# Arabidopsis thaliana PED1 3-ketoacyl-CoA thiolase 2, peroxisomal

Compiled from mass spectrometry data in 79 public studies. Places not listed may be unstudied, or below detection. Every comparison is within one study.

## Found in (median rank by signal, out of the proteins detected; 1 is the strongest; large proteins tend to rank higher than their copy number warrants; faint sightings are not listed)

- seed: #95 of 1400 (3 studies, 51 to 180)
- root: #200 of 4800 (7 studies, 38 to 580)
- cell suspension culture: #220 of 4800 (1 study)
- mature pollen: #200 of 3700 (1 study)
- dry seed: #200 of 2800 (1 study)
- seedling: #240 of 3800 (20 studies, middle half 120 to 420)
- leaf epidermis: #390 of 3700 (1 study)
- shoot: #410 of 4100 (6 studies, 190 to 980)
- whole plant: #440 of 4600 (5 studies, 170 to 1100)
- leaf: #370 of 2500 (15 studies, middle half 320 to 520)
- leaf trichomes: #230 of 940 (1 study)
- leaf epidermis (Arabidopsis thaliana with Fusarium graminearum): #490 of 3600 (1 study)
- seedling (Arabidopsis thaliana with Actinacidiphila cocklensis): #400 of 2400 (1 study)
- embryo: #380 of 1900 (1 study)
- rosette: #450 of 2500 (5 studies, 270 to 790)
- seedling (Arabidopsis thaliana with Actinacidiphila bryophytorum): #450 of 2400 (1 study)
- cultured cells: #820 of 3500 (3 studies, 160 to 1200)

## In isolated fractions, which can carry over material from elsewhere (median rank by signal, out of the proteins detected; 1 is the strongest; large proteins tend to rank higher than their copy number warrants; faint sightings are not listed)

- hypocotyl, membranes: #44 of 910 (1 study)
- seed, polysomes: #140 of 5300 (1 study)
- cotyledon, soluble fraction: #100 of 1800 (1 study)
- seed, monosomes: #230 of 6300 (1 study)
- pollen, mitochondria: #91 of 880 (1 study)
- hypocotyl, cytosol: #230 of 2900 (1 study)
- leaf, ammonium sulfate fraction: #280 of 1300 (1 study)
- inflorescence, nuclei-enriched extract: #460 of 3200 (1 study)
- cell suspension culture, soluble fraction: #740 of 6000 (1 study)
- leaf, membranes: #380 of 1500 (1 study)
- cultured cells, clathrin-coated vesicles: #640 of 3400 (1 study)
- chloroplasts: #660 of 3700 (1 study)
- shoot, thylakoids: #590 of 2600 (1 study)
- root, plasma membrane: #1200 of 4800 (1 study)

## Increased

- pNHP1 line vs wild type [leaves of 28-day-old Arabidopsis thaliana plants]: 1.5-fold (n=3)
- cold acclimation vs non-acclimated [apoplastic cell wall-associated proteins extracted with CaCl2 from rosettes of Arabidopsis thaliana accession Col-0]: 2.3-fold (n=4)
- 150 mM NaCl for 2 days vs untreated, in Col-0 [seedlings of Arabidopsis thaliana Col-0]: 1.8-fold (n=3)
- rof1 rof2 double mutant vs wild type, both at 22 °C [rof1 rof2 double mutant Arabidopsis thaliana seedlings vs wild-type Arabidopsis thaliana seedlings]: 1.5-fold (n=3)
- var1-1 mutant vs wild type, under cold stress at 12 °C [whole Arabidopsis thaliana plants]: 1.8-fold (n=3)
- light-grown vs dark-grown [Arabidopsis thaliana cell suspension cultures]: 1.6-fold (n=4)
- carbon starvation vs control with carbon [Arabidopsis thaliana Col-0 plants]: 1.6-fold (n=4)
- carbon starvation vs control with carbon, in atg5 knockout [Arabidopsis thaliana plants]: 2.4-fold (n=4)
- carbon starvation vs control with carbon, in atg7 knockout [Arabidopsis thaliana plants]: 2.4-fold (n=4)
- carbon starvation vs control with carbon, in atg8 nine-gene mutant [Arabidopsis thaliana plants]: 2.7-fold (n=4)

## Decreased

- 72 h white light vs 0 h (etiolated) [whole seedlings of Arabidopsis thaliana Col-0 grown 3 days in the dark]: 1.8-fold (n=3)
- 96 h white light vs 0 h (etiolated) [whole seedlings of Arabidopsis thaliana Col-0 grown 3 days in the dark]: 2.3-fold (n=3)
- nitrogen starvation vs control with nitrogen [Arabidopsis thaliana Col-0 plants]: 2.9-fold (n=4)
- nitrogen starvation vs control with nitrogen, in atg5 knockout [Arabidopsis thaliana plants]: 2-fold (n=4)
- nitrogen starvation vs control with nitrogen, in atg7 knockout [Arabidopsis thaliana plants]: 1.9-fold (n=4)
- nitrogen starvation vs control with nitrogen, in atg8 nine-gene mutant [Arabidopsis thaliana plants]: 2-fold (n=4)

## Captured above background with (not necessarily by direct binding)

- MTF BirA mitochondrial pull-down vs wild-type control pull-down [streptavidin pull-downs of mitochondria from Arabidopsis thaliana root cell cultures]: 2.6-fold (n=3)
- mRACE pull-down of MTF-labelled mitochondria vs wild-type negative control, root cultures [mRACE affinity purifications from Arabidopsis thaliana root cultures]: 2.7-fold (n=3)
- 3HA-FBW2 pull-down vs Col-0 control [anti-HA immunoprecipitates from Arabidopsis thaliana seedlings]: 18-fold (n=4)
- 3HA-FBW2 pull-down in ago1-27 mutant vs Col-0 control [anti-HA immunoprecipitates from Arabidopsis thaliana seedlings]: 26-fold (n=4)
- AtGRP7 RNA bait pull-down vs empty beads [AtGRP7 RNA-bait pull-downs from nuclear protein extract of Arabidopsis thaliana seedlings vs empty-bead pull-downs from nuclear protein extract of Arabidopsis thaliana seedlings]: 4.8-fold (n=4)
- SWP73A-YFP pull-down vs YFP-only control [anti-GFP pull-downs from three-week-old Arabidopsis thaliana plants]: 2.3-fold (n=6)
- SWP73B-YFP pull-down vs YFP-only control [anti-GFP pull-downs from three-week-old Arabidopsis thaliana plants]: 2.9-fold (n=6)
- SWI3D-YFP pull-down vs YFP-only control [anti-GFP pull-downs from three-week-old Arabidopsis thaliana plants]: 2.8-fold (n=3)